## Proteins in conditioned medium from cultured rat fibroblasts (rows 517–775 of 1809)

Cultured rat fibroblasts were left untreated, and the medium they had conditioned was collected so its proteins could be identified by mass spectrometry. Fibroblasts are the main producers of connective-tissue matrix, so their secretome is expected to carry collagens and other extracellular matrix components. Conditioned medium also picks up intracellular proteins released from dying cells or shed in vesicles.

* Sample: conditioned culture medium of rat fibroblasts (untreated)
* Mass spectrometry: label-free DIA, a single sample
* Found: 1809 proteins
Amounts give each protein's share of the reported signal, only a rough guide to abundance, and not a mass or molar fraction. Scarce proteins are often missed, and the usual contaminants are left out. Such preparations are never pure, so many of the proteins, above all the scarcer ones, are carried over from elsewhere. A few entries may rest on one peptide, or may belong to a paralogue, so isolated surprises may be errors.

Gene,Protein id,Protein name,Amount (ppm)
Arpc2,P85970,Actin-related protein 2/3 complex subunit 2,270
Cttn,Q66HL2,Src substrate cortactin,270
Fus,Q5PQK2,Fus RNA binding protein,270
St13,P50503,Hsc70-interacting protein,270
Pld4,G3V904,"Phospholipase D family, member 4",270
Ostf1,Q6P686,Osteoclast-stimulating factor 1,270
Cotl1,B0BNA5,Coactosin-like protein,270
Qsox1,Q6IUU3,Sulfhydryl oxidase 1,270
Pcbp2,Q6AYU2,Poly(rC) binding protein 2,270
Spp1,P08721,Osteopontin,270
Dnajb11,Q6TUG0,DnaJ homolog subfamily B member 11,270
Qdpr,P11348,Dihydropteridine reductase,270
Iah1,Q711G3,Isoamyl acetate-hydrolyzing esterase 1 homolog,270
Asns,P49088,Asparagine synthetase [glutamine-hydrolyzing],270
Comt,P22734,Catechol O-methyltransferase,260
Pir,Q5M827,Pirin,260
Hprt1,P27605,Hypoxanthine-guanine phosphoribosyltransferase,260
Rpl27a,P18445,Large ribosomal subunit protein uL15,260
Cox4i1,P10888,"Cytochrome c oxidase subunit 4 isoform 1, mitochondrial",260
Uap1l1,B5DEH4,UDP-N-acetylhexosamine pyrophosphorylase-like protein 1,260
Hdgf,Q8VHK7,Hepatoma-derived growth factor,260
Rplp0,P19945,Large ribosomal subunit protein uL10,260
Sdf4,Q91ZS3,45 kDa calcium-binding protein,260
Ppp2cb,P62716,Serine/threonine-protein phosphatase 2A catalytic subunit beta isoform,260
Gnpda1,B5DFC6,Glucosamine-6-phosphate isomerase,260
Ldhb,P42123,L-lactate dehydrogenase B chain,260
Rps11,P62282,Small ribosomal subunit protein uS17,260
Plod3,Q5U367,Multifunctional procollagen lysine hydroxylase and glycosyltransferase LH3,260
Rpl23a,P62752,Large ribosomal subunit protein uL23,260
Eef1d,Q68FR9,Elongation factor 1-delta,260
Necap2,Q6P756,Adaptin ear-binding coat-associated protein 2,260
Rpl27,P61354,Large ribosomal subunit protein eL27,250
Sec23a,B5DFC3,Protein transport protein SEC23,250
Picalm,O55012,Phosphatidylinositol-binding clathrin assembly protein,250
Ddx1,Q641Y8,ATP-dependent RNA helicase DDX1,250
Capn2,Q07009,Calpain-2 catalytic subunit,250
Stx7,O70257,Syntaxin-7,250
Adamts1,Q9WUQ1,A disintegrin and metalloproteinase with thrombospondin motifs 1,250
Eif2s3,P81795,"Eukaryotic translation initiation factor 2 subunit 3, X-linked",250
Ranbp1,A0A8I5ZTU5,RAN binding protein 1,250
Ethe1,A6J903,"Persulfide dioxygenase ETHE1, mitochondrial",250
Ube2d3/Ube2d2,P61078,Ubiquitin-conjugating enzyme E2 D3,250
Ywhag,P61983,14-3-3 protein gamma,250
Pdgfrb,Q05030,Platelet-derived growth factor receptor beta,250
Psma5,P34064,Proteasome subunit alpha type-5,250
Gpc1,P35053,Glypican-1,250
Mtpn,P62775,Myotrophin,250
Ptx3,D3ZT94,Pentraxin 3,250
Ca3,P14141,Carbonic anhydrase 3,250
Itgb1,P49134,Integrin beta-1,250
Ctsc,P80067,Dipeptidyl peptidase 1,250
Mapre1,Q66HR2,Microtubule-associated protein RP/EB family member 1,250
Frrs1,A0A8I6A2I6,Ferric-chelate reductase 1,250
Selenbp1,Q8VIF7,Methanethiol oxidase,250
Myl9,Q64122,Myosin regulatory light polypeptide 9,250
Wipf1,Q6IN36,WAS/WASL-interacting protein family member 1,250
Hyou1,Q63617,Hypoxia up-regulated protein 1,250
Uqcrc2,P32551,"Cytochrome b-c1 complex subunit 2, mitochondrial",250
RT1-CE16,A0A8J8YPS9,,240
Cct7,A0A8I6AR12,T-complex protein 1 subunit eta,240
Abracl,D3ZSL2,,240
Acyp1,D4A6X4,Acylphosphatase,240
Plau,P29598,Urokinase-type plasminogen activator,240
Arf3/Arf1,P61206,ADP-ribosylation factor 3,240
Srsf7,A0A8I6AFZ5,Serine/arginine-rich splicing factor 7,240
Crip2,P36201,Cysteine-rich protein 2,240
U2af2,A0A8I6A9Y1,,240
Fmod,P50609,Fibromodulin,240
Kazald1,Q3ZAU4,Kazal-type serine peptidase inhibitor domain 1,240
Epb41l3,A6KF70,Erythrocyte membrane protein band 4.1-like 3,240
Pros1,P53813,Vitamin K-dependent protein S,240
Sf1,A0A8I6G7I2,Splicing factor 1,240
Pf4,P06765,Platelet factor 4,240
Txndc12,Q498E0,Thioredoxin domain-containing protein 12,240
Prdx3,Q9Z0V6,"Thioredoxin-dependent peroxide reductase, mitochondrial",240
Sptan1,P16086,"Spectrin alpha chain, non-erythrocytic 1",240
Ak1,P39069,Adenylate kinase isoenzyme 1,240
Arhgap1,D4A6C5,Rho GTPase activating protein 1,230
Serpinb1a,Q4G075,Leukocyte elastase inhibitor A,230
Oat,P04182,"Ornithine aminotransferase, mitochondrial",230
Gnb1,P54311,Guanine nucleotide-binding protein G(I)/G(S)/G(T) subunit beta-1,230
Rpl9,P17077,Large ribosomal subunit protein uL6,230
Nme1,Q05982,Nucleoside diphosphate kinase A,230
Pfdn2,B0BN18,Prefoldin subunit 2,230
Map1b,P15205,Microtubule-associated protein 1B,230
Rps27l,P24051,Small ribosomal subunit protein eS27-like,230
Eif2s1,P68101,Eukaryotic translation initiation factor 2 subunit 1,230
Wars1,Q6P7B0,"Tryptophan--tRNA ligase, cytoplasmic",230
Rpl30,P62890,Large ribosomal subunit protein eL30,230
Coro1c,A0A8I6ANC4,,230
C4b,Q6MG90,Complement C4B,230
Aco2,Q9ER34,"Aconitate hydratase, mitochondrial",230
Actr1a,P85515,Alpha-centractin,230
Csf1r,Q00495,Macrophage colony-stimulating factor 1 receptor,230
Nagk,P81799,N-acetyl-D-glucosamine kinase,230
Col5a3,F7EVZ0,Collagen type V alpha 3 chain,220
Me1,P13697,NADP-dependent malic enzyme,220
Tollip,A2RUW1,Toll-interacting protein,220
Mapk1,P63086,Mitogen-activated protein kinase 1,220
Cbx3,Q5RJK5,Chromobox 3,220
Ptges3,P83868,Prostaglandin E synthase 3,220
Tubb3,Q4QRB4,Tubulin beta-3 chain,220
Fubp1,Q32PX7,Far upstream element-binding protein 1,220
Rps15a,P62246,Small ribosomal subunit protein uS8,220
Abi3bp,A0A8I6AGS4,ABI family member 3 binding protein,220
Inhba,P18331,Inhibin beta A chain,220
Stx12,G3V7P1,Syntaxin-12,220
Vcan,Q9ERB4,Versican core protein,220
Cpz,O54858,Carboxypeptidase Z,220
Esyt2,D3ZJ32,Extended synaptotagmin-2,220
Cct3,Q6P502,T-complex protein 1 subunit gamma,210
Hsp90aa1,P82995,Heat shock protein HSP 90-alpha,210
Aak1,P0C1X8,AP2-associated protein kinase 1,210
Synpo,Q9Z327,Synaptopodin,210
Pde6d,D3ZRD3,"Retinal rod rhodopsin-sensitive cGMP 3',5'-cyclic phosphodiesterase subunit delta",210
Ppp2r1a,Q5XI34,Protein phosphatase 2 scaffold subunit A alpha,210
Angptl2,G3V862,Angiopoietin-like 2,210
Lmcd1,Q6AYF2,LIM and cysteine-rich domains protein 1,210
Coro7,O35828,Coronin-7,210
Tcp1,P28480,T-complex protein 1 subunit alpha,210
Ywhaq,P68255,14-3-3 protein theta,210
ENSRNOG00000068086,A0A8I5ZWF3,,210
Anp32a,P49911,Acidic leucine-rich nuclear phosphoprotein 32 family member A,210
Clta,P08081,Clathrin light chain A,210
Dynlrb1,P62628,Dynein light chain roadblock-type 1,210
Snx12,A0A096MKE2,,210
Ddx17,E9PT29,RNA helicase,210
Mapk3,P21708,Mitogen-activated protein kinase 3,210
Nsfl1c,O35987,NSFL1 cofactor p47,200
Mcam,Q9EPF2,Cell surface glycoprotein MUC18,200
Glg1,Q62638,Golgi apparatus protein 1,200
Cd44,P26051,CD44 antigen,200
Rbm8a,Q27W01,RNA-binding protein 8A,200
Scpep1,Q920A6,Retinoid-inducible serine carboxypeptidase,200
Psph,Q5M819,Phosphoserine phosphatase,200
Sarnp,Q498U4,SAP domain-containing ribonucleoprotein,200
Psmc3,Q63569,26S proteasome regulatory subunit 6A,200
Rars1,P40329,"Arginine--tRNA ligase, cytoplasmic",200
Btd,Q5FVF9,Biotinidase,200
Lxn,Q64361,Latexin,200
ENSRNOG00000067246,A0A8I6A4I6,,200
Pdap1,Q62785,28 kDa heat- and acid-stable phosphoprotein,200
Hgs,Q9JJ50,Hepatocyte growth factor-regulated tyrosine kinase substrate,200
Rps17,P04644,Small ribosomal subunit protein eS17,200
Hebp2,D3ZHC4,Heme-binding protein 2,190
Sec24d,G3V9S9,"SEC24 homolog D, COPII coat complex component",190
Washc2,Q80X08,WASH complex subunit 2,190
Dnpep,A0A8I6ABE2,Aspartyl aminopeptidase,190
Ufd1,Q9ES53,Ubiquitin recognition factor in ER-associated degradation protein 1,190
Sugt1,B0BN85,Protein SGT1 homolog,190
Rps7,P62083,Small ribosomal subunit protein eS7,190
Macroh2a1,Q02874,Core histone macro-H2A.1,190
Cbr1,P47727,Carbonyl reductase [NADPH] 1,190
Atp6v1a,A0A1W2Q641,V-type proton ATPase catalytic subunit A,190
Cirbp,P60825,Cold-inducible RNA-binding protein,190
Loxl2,B5DF27,Lysyl oxidase homolog 2,190
Gna12/Gna13,Q63210,Guanine nucleotide-binding protein subunit alpha-12,190
Cp,P13635,Ceruloplasmin,190
Gsr,P70619,Glutathione reductase,190
Mmp19,A6KSI7,Matrix metalloproteinase-19,190
Ptpn11,P41499,Tyrosine-protein phosphatase non-receptor type 11,190
Rpl21,P20280,Large ribosomal subunit protein eL21,190
Lamp2,P17046,Lysosome-associated membrane glycoprotein 2,190
Snrnp70,A0A8I6G5W4,U1 small nuclear ribonucleoprotein 70 kDa,190
Psma2,P17220,Proteasome subunit alpha type-2,190
Naglu,D3ZZL3,Alpha-N-acetylglucosaminidase,180
Cdc37,Q63692,Hsp90 co-chaperone Cdc37,180
Septin11,B3GNI6,Septin-11,180
Adissp,Q4KM45,Adipose-secreted signaling protein,180
Timp1,P30120,Metalloproteinase inhibitor 1,180
Grb2,P62994,Growth factor receptor-bound protein 2,180
Serbp1,Q6AXS5,SERPINE1 mRNA-binding protein 1,180
Igf2r,G3V824,Cation-independent mannose-6-phosphate receptor,180
Scp2,P11915,Sterol carrier protein 2,180
Srsf2,Q6PDU1,Serine/arginine-rich splicing factor 2,180
Pla2g7,A6JJ35,Platelet-activating factor acetylhydrolase,180
Cope,A0A8I6A9R8,Coatomer subunit epsilon,180
Get4,F1LXF5,Sad1 and UNC84 domain containing 1,180
Arfip1,Q9JHU5,Arfaptin-1,180
Gda,Q9WTT6,Guanine deaminase,180
Copa,A0A8I5ZNF1,Coatomer subunit alpha,180
Cdh11,F1MAH6,Cadherin 11,180
Gask1b,Q6P7B4,Golgi-associated kinase 1B,180
Pgm2,F7FLB2,Phosphoglucomutase 2,180
Safb,O88453,Scaffold attachment factor B1,180
Eif6,Q3KRD8,Eukaryotic translation initiation factor 6,180
Slk,O08815,STE20-like serine/threonine-protein kinase,170
Septin7,Q9WVC0,Septin-7,170
Zyx,D4A7U1,Zyxin,170
Arsb,P50430,Arylsulfatase B,170
Septin9,Q9QZR6,Septin-9,170
Khdrbs1,Q91V33,"KH domain-containing, RNA-binding, signal transduction-associated protein 1",170
Ruvbl2,G3V8T5,RuvB-like helicase,170
Acp6,Q4FZU0,"Acid phosphatase 6, lysophosphatidic",170
Bola1,Q06C60,BolA-like protein 1,170
Ppt1,P45479,Palmitoyl-protein thioesterase 1,170
Cct6a,A0A8I6ADF8,,170
Tubb2a,P85108,Tubulin beta-2A chain,170
Acly,P16638,ATP-citrate synthase,170
Ppp3ca,P63329,Protein phosphatase 3 catalytic subunit alpha,170
Cant1,Q8K4Y7,Soluble calcium-activated nucleotidase 1,170
Sf3b3,E9PT66,Splicing factor 3B subunit 3,170
Rtcb,Q6AYT3,RNA-splicing ligase RtcB homolog,170
Glrx3,Q9JLZ1,Glutaredoxin-3,170
Jpt2,Q5BK20,Jupiter microtubule associated homolog 2,170
Rps20,P60868,Small ribosomal subunit protein uS10,170
Syncrip,Q7TP47,Heterogeneous nuclear ribonucleoprotein Q,170
Adamts5,G3V673,A disintegrin and metalloproteinase with thrombospondin motifs 5,170
Glo1,Q6P7Q4,Lactoylglutathione lyase,170
Igsf10,Q6WRH9,Immunoglobulin superfamily member 10,170
Atp1a1,P06685,Sodium/potassium-transporting ATPase subunit alpha-1,170
Uggt1,Q9JLA3,UDP-glucose:glycoprotein glucosyltransferase 1,170
Hebp1,B4F7C7,Heme-binding protein 1,170
Rpl32,P62912,Large ribosomal subunit protein eL32,170
Alcam,O35112,CD166 antigen,170
Atp6v1f,P50408,V-type proton ATPase subunit F,160
Cnn2,D3ZRX9,Calponin,160
Psmd5,G3V8G2,26S proteasome non-ATPase regulatory subunit 5,160
LOC102550534,A0A8I6A5S6,Ubiquitin-like protein FUBI-like,160
Myof,A0A8I5ZNP5,Myoferlin,160
Rpl13a,P35427,Large ribosomal subunit protein uL13,160
Ddb1,Q9ESW0,DNA damage-binding protein 1,160
Pgm3,B2RYN0,Phosphoacetylglucosamine mutase,160
Hnrnph1,Q8VHV7,Heterogeneous nuclear ribonucleoprotein H,160
Twf1,Q5RJR2,Twinfilin-1,160
Trap1,Q5XHZ0,"Heat shock protein 75 kDa, mitochondrial",160
Czib,Q498R7,CXXC motif containing zinc binding protein,160
Rpia,D4A7L6,Ribose-5-phosphate isomerase,160
Mat2b,Q5U2R0,Methionine adenosyltransferase 2 subunit beta,160
Copb1,P23514,Coatomer subunit beta,160
Ywhae,P62260,14-3-3 protein epsilon,160
Palld,P0C5E3,Palladin,160
Epb41l2,A0A0G2K162,Erythrocyte membrane protein band 4.1-like 2,160
Ap2b1,P62944,AP-2 complex subunit beta,160
Tfpi,Q02445,Tissue factor pathway inhibitor,160
RT1-Aw2,P15978,"Class I histocompatibility antigen, Non-RT1.A alpha-1 chain",160
Eif4g1,M0RD03,,160
Dcn,Q01129,Decorin,160
Tmem106b,Q6AYA5,Transmembrane protein 106B,160
Psmb2,P40307,Proteasome subunit beta type-2,150
Ptbp1,Q00438,Polypyrimidine tract-binding protein 1,150
Cct5,Q68FQ0,T-complex protein 1 subunit epsilon,150
Mtap,A0A0G2K583,S-methyl-5'-thioadenosine phosphorylase,150
Coro1b,O89046,Coronin-1B,150
Psma1,P18420,Proteasome subunit alpha type-1,150
Rpl4,P50878,Large ribosomal subunit protein uL4,150
Dync1h1,P38650,Cytoplasmic dynein 1 heavy chain 1,150
Rac1,Q6RUV5,Ras-related C3 botulinum toxin substrate 1,150
Fhl1,Q9WUH4,Four and a half LIM domains protein 1,150
Gpc3,P13265,Glypican-3,150
Get3,G3V9T7,ATPase Get3,150
Pam,P14925,Peptidylglycine alpha-amidating monooxygenase,150
Des,P48675,Desmin,150
Psmd1,O88761,26S proteasome non-ATPase regulatory subunit 1,150
Sdc4,P34901,Syndecan-4,150
Hsd17b10,O70351,3-hydroxyacyl-CoA dehydrogenase type-2,150
Ywhah,P68511,14-3-3 protein eta,150
Gdf6,Q6HA10,Growth/differentiation factor 6,150
Ptpn6,P81718,Tyrosine-protein phosphatase non-receptor type 6,150